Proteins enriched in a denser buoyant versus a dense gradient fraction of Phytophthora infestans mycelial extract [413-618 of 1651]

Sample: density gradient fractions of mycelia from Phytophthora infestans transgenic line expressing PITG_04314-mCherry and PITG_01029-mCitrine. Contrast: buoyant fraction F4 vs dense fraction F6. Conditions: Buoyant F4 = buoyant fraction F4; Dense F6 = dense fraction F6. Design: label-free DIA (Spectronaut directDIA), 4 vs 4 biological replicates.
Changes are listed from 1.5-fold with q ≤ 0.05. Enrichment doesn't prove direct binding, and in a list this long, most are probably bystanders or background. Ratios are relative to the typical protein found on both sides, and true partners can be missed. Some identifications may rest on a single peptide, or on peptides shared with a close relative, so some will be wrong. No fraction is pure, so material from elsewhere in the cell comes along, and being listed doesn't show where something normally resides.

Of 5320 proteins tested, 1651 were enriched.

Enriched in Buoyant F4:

| Gene | Protein name | Fold | Same direction in | q |
| --- | --- | --- | --- | --- |
| PITG_17480 | sodium-coupled neutral amino acid transporter, putative | 21x | 4/4 | 0.0002 |
| PITG_04715 | pantothenate kinase, putative | 21x | 4/4 | 0.0005 |
| PITG_15731 | ATP-binding Cassette (ABC) Superfamily | 21x | 4/4 | 0.0004 |
| PITG_10813 | endoplasmic reticulum metallopeptidase, putative | 21x | 4/4 | 0.0001 |
| PITG_03651 | phospholipase D, Pi-PXPH-PLD | 20x | 4/4 | 0.004 |
| PITG_17007 | cellulose synthase catalytic subunit | 20x | 4/4 | 3e-05 |
| PITG_03596 | conserved hypothetical protein | 20x | 4/4 | 0.0002 |
| PITG_16499 | cytochrome P450, putative | 20x | 4/4 | 0.0002 |
| PITG_19127 | conserved hypothetical protein | 20x | 4/4 | 0.03 |
| PITG_18974 | conserved hypothetical protein | 20x | 4/4 | 0.0002 |
| PITG_12108 | conserved hypothetical protein | 20x | 4/4 | 3e-05 |
| PITG_01034 | Mitochondrial Carrier (MC) Family | 20x | 4/4 | 4e-05 |
| PITG_11011 | conserved hypothetical protein | 20x | 4/4 | 0.0003 |
| PITG_03853 | conserved hypothetical protein | 20x | 4/4 | 0.0005 |
| PITG_16492 | conserved hypothetical protein | 20x | 4/4 | 0.0006 |
| PITG_05127 | fatty acid desaturase, putative | 20x | 4/4 | 0.0007 |
| PITG_15923 | conserved hypothetical protein | 20x | 4/4 | 0.009 |
| PITG_08851 | FKBP-type peptidyl-prolyl cis-trans isomerase, putative | 20x | 4/4 | 3e-05 |
| PITG_15773 | CorA Metal Ion Transporter (MIT) Family | 20x | 4/4 | 0.0004 |
| PITG_19537 | calnexin, putative | 20x | 4/4 | 3e-05 |
| PITG_03094 | conserved hypothetical protein | 20x | 4/4 | 0.0001 |
| PITG_18095 | transmembrane protein, putative | 20x | 4/4 | 0.0003 |
| PITG_22858 | conserved hypothetical protein | 20x | 4/4 | 0.0001 |
| PITG_08396 | conserved hypothetical protein | 20x | 4/4 | 0.004 |
| PITG_13256 | conserved hypothetical protein | 20x | 4/4 | 0.001 |
| PITG_09707 | mitochondrial import inner membrane translocase subunit Tim17, putative | 20x | 4/4 | 0.0002 |
| PITG_12041 | cysteine protease family C01A, putative | 20x | 4/4 | 0.001 |
| PITG_09669 | protein kinase | 19x | 4/4 | 0.0001 |
| PITG_03790 | conserved hypothetical protein | 19x | 4/4 | 9e-05 |
| PITG_07861 | carbohydrate-binding protein, putative | 19x | 4/4 | 0.0009 |
| PITG_09666 | conserved hypothetical protein | 19x | 4/4 | 0.0001 |
| PITG_12887 | conserved hypothetical protein | 19x | 4/4 | 0.0003 |
| PITG_01648 | conserved hypothetical protein | 19x | 4/4 | 0.001 |
| PITG_06255 | conserved hypothetical protein | 19x | 4/4 | 5e-05 |
| PITG_05927 | mitochondrial import inner membrane translocase subunit, putative | 19x | 4/4 | 4e-05 |
| PITG_18314 | mitochondrial 2-oxoglutarate/malate carrier protein, putative | 19x | 4/4 | 3e-05 |
| PITG_08049 | Equilibrative Nucleoside Transporter (ENT) Family | 19x | 4/4 | 3e-05 |
| PITG_06860 | ATP-binding Cassette (ABC) Superfamily | 19x | 4/4 | 0.0006 |
| PITG_08980 | conserved hypothetical protein | 19x | 4/4 | 0.0002 |
| PITG_07891 | conserved hypothetical protein | 19x | 4/4 | 0.002 |
| PITG_06215 | conserved hypothetical protein | 19x | 4/4 | 3e-05 |
| PITG_15568 | conserved hypothetical protein | 19x | 4/4 | 3e-05 |
| PITG_10147 | cell division protease ftsH | 19x | 4/4 | 3e-05 |
| PITG_16661 | phosphate carrier protein, putative | 19x | 4/4 | 4e-05 |
| PITG_01049 | conserved hypothetical protein | 19x | 4/4 | 0.0006 |
| PITG_15761 | conserved hypothetical protein | 19x | 4/4 | 0.003 |
| PITG_22804 | secreted RxLR effector peptide protein, putative | 19x | 4/4 | 0.006 |
| PITG_08946 | conserved hypothetical protein | 19x | 4/4 | 0.0006 |
| PITG_05540 | conserved hypothetical protein | 19x | 4/4 | 0.0004 |
| PITG_01913 | dihydroorotate dehydrogenase, mitochondrial precursor | 19x | 4/4 | 8e-05 |
| PITG_16528 | hsp70-like protein | 19x | 4/4 | 0.0001 |
| PITG_04959 | conserved hypothetical protein | 19x | 4/4 | 0.0002 |
| PITG_03371 | acyltransferase, putative | 19x | 4/4 | 0.0009 |
| PITG_05617 | UDP-glucose 4-epimerase, putative | 19x | 4/4 | 0.0002 |
| PITG_00048 | conserved hypothetical protein | 19x | 4/4 | 0.0001 |
| PITG_03845 | conserved hypothetical protein | 19x | 4/4 | 0.005 |
| PITG_17105 | conserved hypothetical protein | 19x | 4/4 | 0.0008 |
| PITG_09538 | mitochondrial carnitine/acylcarnitine carrier protein, putative | 18x | 4/4 | 6e-05 |
| PITG_06948 | ubiquitin-conjugating enzyme E2, putative | 18x | 4/4 | 8e-05 |
| PITG_18076 | phosphoglycerate mutase family | 18x | 4/4 | 3e-05 |
| PITG_15149 | conserved hypothetical protein | 18x | 4/4 | 0.002 |
| PITG_05579 | catalase-peroxidase, putative | 18x | 4/4 | 0.0003 |
| PITG_06323 | endomembrane protein 70-like protein, putative | 18x | 4/4 | 0.002 |
| PITG_01244 | conserved hypothetical protein | 18x | 4/4 | 0.0002 |
| PITG_03388 | lectin, putative | 18x | 4/4 | 3e-05 |
| PITG_16015 | ribonuclease, putative | 18x | 4/4 | 0.002 |
| PITG_13833 | conserved hypothetical protein | 18x | 4/4 | 0.0006 |
| PITG_13275 | conserved hypothetical protein | 18x | 4/4 | 0.0002 |
| PITG_10020 | glucosidase 2 subunit beta-like protein | 18x | 4/4 | 0.0001 |
| PITG_07434 | isoamyl acetate-hydrolyzing esterase 1 | 18x | 4/4 | 0.003 |
| PITG_17982 | conserved hypothetical protein | 18x | 4/4 | 0.0003 |
| PITG_00380 | sphingosine-1-phosphate lyase, putative | 18x | 4/4 | 9e-05 |
| PITG_02177 | metalloprotease family M48X, putative | 18x | 4/4 | 0.0003 |
| PITG_13512 | peptidyl-prolyl cis-trans isomerase B precursor | 18x | 4/4 | 0.0001 |
| PITG_02265 | conserved hypothetical protein | 18x | 4/4 | 0.0006 |
| PITG_14835 | conserved hypothetical protein | 18x | 4/4 | 0.0002 |
| PITG_06579 | conserved hypothetical protein | 18x | 4/4 | 4e-05 |
| PITG_10141 | conserved hypothetical protein | 18x | 4/4 | 0.0002 |
| PITG_21720 | conserved hypothetical protein | 18x | 4/4 | 0.0001 |
| PITG_00986 | peroxiredoxin-4 | 18x | 4/4 | 3e-05 |
| PITG_07292 | hcp beta-lactamase-like protein | 18x | 4/4 | 0.001 |
| PITG_06453 | conserved hypothetical protein | 18x | 4/4 | 0.0007 |
| PITG_06176 | conserved hypothetical protein | 18x | 4/4 | 0.0007 |
| PITG_19817 | conserved hypothetical protein | 18x | 4/4 | 0.002 |
| PITG_07029 | palmitoyl-protein thioesterase 1, putative | 18x | 4/4 | 0.0003 |
| PITG_02623 | aspartyl protease family A01B, putative | 18x | 4/4 | 0.0001 |
| PITG_08132 | conserved hypothetical protein | 18x | 4/4 | 0.001 |
| PITG_14110 | endoplasmic reticulum-Golgi intermediate compartment protein, putative | 18x | 4/4 | 3e-05 |
| PITG_03966 | NhaC Na:H antiporter (NhaC) family protein | 18x | 4/4 | 0.002 |
| PITG_11999 | conserved hypothetical protein | 18x | 4/4 | 0.0003 |
| PITG_14013 | cytochrome P450, putative | 18x | 4/4 | 0.0002 |
| PITG_08599 | thimet oligopeptidase | 17x | 4/4 | 3e-05 |
| PITG_12256 | anoctamin-like protein | 17x | 4/4 | 0.0002 |
| PITG_03468 | endoplasmic oxidoreductin, putative | 17x | 4/4 | 0.0002 |
| PITG_02348 | conserved hypothetical protein | 17x | 4/4 | 0.003 |
| PITG_20139 | Resistance-Nodulation-Cell Division (RND) Superfamily | 17x | 4/4 | 8e-05 |
| PITG_00746 | conserved hypothetical protein | 17x | 4/4 | 0.0005 |
| PITG_02729 | chromodomain protein, putative | 17x | 4/4 | 0.008 |
| PITG_00564 | conserved hypothetical protein | 17x | 4/4 | 0.0005 |
| PITG_00335 | conserved hypothetical protein | 17x | 4/4 | 0.005 |
| PITG_10707 | PpiC-type peptidyl-prolyl cis-trans isomerase, putative | 17x | 4/4 | 3e-05 |
| PITG_17425 | Mitochondrial Carrier (MC) Family | 17x | 4/4 | 0.0008 |
| PITG_10449 | ATP-binding Cassette (ABC) Superfamily | 17x | 4/4 | 0.0004 |
| PITG_17479 | conserved hypothetical protein | 17x | 4/4 | 0.001 |
| PITG_00827 | prohibitin | 17x | 4/4 | 3e-05 |
| PITG_00724 | conserved hypothetical protein | 17x | 4/4 | 0.001 |
| PITG_11036 | NADH dehydrogenase | 17x | 4/4 | 3e-05 |
| PITG_00725 | N-acetylglucosamine-1-phosphotransferase subunits alpha/beta, putative | 17x | 4/4 | 0.005 |
| PITG_02627 | conserved hypothetical protein | 17x | 4/4 | 3e-05 |
| PITG_13056 | Mitochondrial Carrier (MC) Family | 17x | 4/4 | 0.0008 |
| PITG_12663 | conserved hypothetical protein | 17x | 4/4 | 0.0002 |
| PITG_17683 | conserved hypothetical protein | 17x | 4/4 | 0.0008 |
| PITG_05496 | augmenter of liver regeneration | 17x | 4/4 | 7e-05 |
| PITG_06554 | cytochrome P450, putative | 17x | 4/4 | 0.0002 |
| PITG_20288 | conserved hypothetical protein | 17x | 4/4 | 3e-05 |
| PITG_12517 | CAAX prenyl protease 1 | 17x | 4/4 | 3e-05 |
| PITG_04468 | Mitochondrial Carrier (MC) Family | 17x | 4/4 | 8e-05 |
| PITG_10324 | atlastin-like protein | 17x | 4/4 | 3e-05 |
| PITG_00839 | conserved hypothetical protein | 17x | 4/4 | 9e-05 |
| PITG_13779 | conserved hypothetical protein | 17x | 4/4 | 0.0001 |
| PITG_06003 | conserved hypothetical protein | 17x | 4/4 | 0.0001 |
| PITG_03476 | conserved hypothetical protein | 17x | 4/4 | 0.0005 |
| PITG_19049 | conserved hypothetical protein | 17x | 4/4 | 0.004 |
| PITG_16052 | animal inward rectifier K channel (IRK-C) family protein | 17x | 4/4 | 8e-05 |
| PITG_02362 | P-type ATPase (P-ATPase) Superfamily | 17x | 4/4 | 6e-05 |
| PITG_03177 | conserved hypothetical protein | 17x | 4/4 | 4e-05 |
| PITG_08072 | conserved hypothetical protein | 17x | 4/4 | 0.0005 |
| PITG_08431 | diacylglycerol acyltransferase, putative | 17x | 4/4 | 0.009 |
| PITG_03652 | conserved hypothetical protein | 17x | 4/4 | 0.001 |
| PITG_11677 | diacylglycerol acyltransferase, putative | 17x | 4/4 | 0.0001 |
| PITG_06765 | conserved hypothetical protein | 17x | 4/4 | 0.0006 |
| PITG_12504 | Mitochondrial Carrier (MC) Family | 17x | 4/4 | 0.0001 |
| PITG_05360 | conserved hypothetical protein | 17x | 4/4 | 0.0001 |
| PITG_13226 | conserved hypothetical protein | 17x | 4/4 | 0.0007 |
| PITG_08993 | conserved hypothetical protein | 17x | 4/4 | 0.0001 |
| PITG_02106 | conserved hypothetical protein | 17x | 4/4 | 0.0004 |
| PITG_03616 | conserved hypothetical protein | 17x | 4/4 | 8e-05 |
| PITG_02798 | conserved hypothetical protein | 17x | 4/4 | 0.0003 |
| PITG_02813 | conserved hypothetical protein | 17x | 4/4 | 0.0003 |
| PITG_01470 | syntaxin-like protein | 16x | 4/4 | 4e-05 |
| PITG_01626 | Drug/Metabolite Transporter (DMT) Superfamily | 16x | 4/4 | 3e-05 |
| PITG_05560 | conserved hypothetical protein | 16x | 4/4 | 0.0007 |
| PITG_16317 | regulator of microtubule dynamics protein, putative | 16x | 4/4 | 0.0006 |
| PITG_05115 | HECT E3 ubiquitin ligase, putative | 16x | 4/4 | 0.001 |
| PITG_05011 | 5A endo-1,4-betaglucanase, putative | 16x | 4/4 | 0.0006 |
| PITG_01128 | putative fatty-acid-CoA ligase, putative | 16x | 4/4 | 0.0002 |
| PITG_10888 | Resistance-Nodulation-Cell Division (RND) Superfamily | 16x | 4/4 | 9e-05 |
| PITG_16479 | putative alpha mannosyltransferase | 16x | 4/4 | 8e-05 |
| PITG_11690 | conserved hypothetical protein | 16x | 4/4 | 0.0002 |
| PITG_02489 | conserved hypothetical protein | 16x | 4/4 | 0.0001 |
| PITG_19208 | conserved hypothetical protein | 16x | 4/4 | 0.004 |
| PITG_14389 | conserved hypothetical protein | 16x | 4/4 | 0.0002 |
| PITG_00069 | conserved hypothetical protein | 16x | 4/4 | 0.0001 |
| PITG_05604 | conserved hypothetical protein | 16x | 4/4 | 0.0002 |
| PITG_18725 | conserved hypothetical protein | 16x | 4/4 | 0.003 |
| PITG_00461 | Mitochondrial Carrier (MC) Family | 16x | 4/4 | 3e-05 |
| PITG_11965 | conserved hypothetical protein | 16x | 4/4 | 0.0002 |
| PITG_16546 | conserved hypothetical protein | 16x | 4/4 | 0.0001 |
| PITG_15807 | conserved hypothetical protein | 16x | 4/4 | 0.0001 |
| PITG_04937 | conserved hypothetical protein | 16x | 4/4 | 0.005 |
| PITG_16132 | phosphatidylinositide phosphatase SAC1 | 16x | 4/4 | 0.0001 |
| PITG_06613 | hypothetical protein | 16x | 4/4 | 0.001 |
| PITG_20121 | conserved hypothetical protein | 16x | 4/4 | 0.0005 |
| PITG_09964 | cellulose synthase 2 | 16x | 4/4 | 3e-05 |
| PITG_19550 | phosphatidylserine decarboxylase, putative | 16x | 4/4 | 0.0003 |
| PITG_09963 | cellulose synthase catalytic subunit, putative | 16x | 4/4 | 3e-05 |
| PITG_02079 | conserved hypothetical protein | 16x | 4/4 | 0.003 |
| PITG_14939 | glucosidase, putative | 16x | 4/4 | 0.0002 |
| PITG_09472 | conserved hypothetical protein | 16x | 4/4 | 0.0005 |
| PITG_12228 | NADH-cytochrome b5 reductase, putative | 16x | 4/4 | 3e-05 |
| PITG_03436 | conserved hypothetical protein | 16x | 4/4 | 0.0002 |
| PITG_02092 | electron transfer flavoprotein-ubiquinone oxidoreductase, putative | 16x | 4/4 | 3e-05 |
| PITG_12427 | conserved hypothetical protein | 16x | 4/4 | 0.0001 |
| PITG_05357 | conserved hypothetical protein | 16x | 4/4 | 0.002 |
| PITG_07162 | sideroflexin-1-like protein | 16x | 4/4 | 0.007 |
| PITG_03644 | Rab8 family GTPase, putative | 16x | 4/4 | 0.003 |
| PITG_13660 | conserved hypothetical protein | 16x | 4/4 | 0.01 |
| PITG_14810 | conserved hypothetical protein | 16x | 4/4 | 0.0006 |
| PITG_14723 | conserved hypothetical protein | 16x | 4/4 | 0.004 |
| PITG_20901 | voltage-dependent anion-selective channel protein, putative | 16x | 4/4 | 0.0002 |
| PITG_03200 | conserved hypothetical protein | 16x | 4/4 | 3e-05 |
| PITG_03044 | autophagy-related protein, putative | 16x | 4/4 | 0.001 |
| PITG_14362 | vacuolar proton translocating ATPase A subunit, putative | 16x | 4/4 | 7e-05 |
| PITG_13768 | acyl-CoA-binding domain-containing protein, putative | 15x | 4/4 | 7e-05 |
| PITG_04398 | Amino Acid/Auxin Permease (AAAP) Family | 15x | 4/4 | 0.0002 |
| PITG_00702 | conserved hypothetical protein | 15x | 4/4 | 0.0003 |
| PITG_07340 | conserved hypothetical protein | 15x | 4/4 | 3e-05 |
| PITG_00437 | conserved hypothetical protein | 15x | 4/4 | 4e-05 |
| PITG_17244 | zinc finger CDGSH domain-containing protein 1 | 15x | 4/4 | 0.0007 |
| PITG_19063 | hypothetical protein | 15x | 4/4 | 0.006 |
| PITG_02122 | glucosamine-fructose-6-phosphate aminotransferase | 15x | 4/4 | 3e-05 |
| PITG_10765 | beta-glucan synthesis-associated protein, putative | 15x | 4/4 | 0.0002 |
| PITG_00070 | conserved hypothetical protein | 15x | 4/4 | 8e-05 |
| PITG_09769 | hypothetical protein | 15x | 4/4 | 3e-05 |
| PITG_02696 | vacuolar protein sorting-associated protein, putative | 15x | 4/4 | 0.0001 |
| PITG_10207 | Mitochondrial Carrier (MC) Family | 15x | 4/4 | 4e-05 |
| PITG_07710 | sugar transporter, putative | 15x | 4/4 | 0.0006 |
| PITG_10248 | secreted RxLR effector peptide protein, putative | 15x | 4/4 | 0.001 |
| PITG_03119 | conserved hypothetical protein | 15x | 4/4 | 0.0002 |
| PITG_15687 | conserved hypothetical protein | 15x | 4/4 | 0.006 |
| PITG_14917 | thioredoxin-like protein | 15x | 4/4 | 4e-05 |
| PITG_10006 | conserved hypothetical protein | 15x | 4/4 | 0.001 |
| PITG_13178 | elongation of very long chain fatty acids protein, putative | 15x | 4/4 | 4e-05 |
| PITG_09427 | conserved hypothetical protein | 15x | 4/4 | 8e-05 |
| PITG_00503 | Rab32 family GTPase, putative | 15x | 4/4 | 3e-05 |
| PITG_11573 | serine protease family S33, putative | 15x | 4/4 | 0.0008 |